Title: Bos taurus F-box only protein 6 (FBXO6)

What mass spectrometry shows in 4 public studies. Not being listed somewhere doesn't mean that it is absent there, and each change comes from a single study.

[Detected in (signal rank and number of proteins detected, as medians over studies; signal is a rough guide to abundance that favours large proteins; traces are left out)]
* soft palate epithelial cells (Bos taurus with Foot-and-mouth disease virus): no. 1500 of 2400 (1 study)
* submandibular gland: no. 1700 of 3100 (1 study)
* kidney: no. 2900 of 5200 (1 study)

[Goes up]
* primary bovine myoblast lines derived from skeletal muscle and expanded in culture; conventional differentiation medium vs undifferentiated myoblasts in myoblast medium: 2.2× (n=2)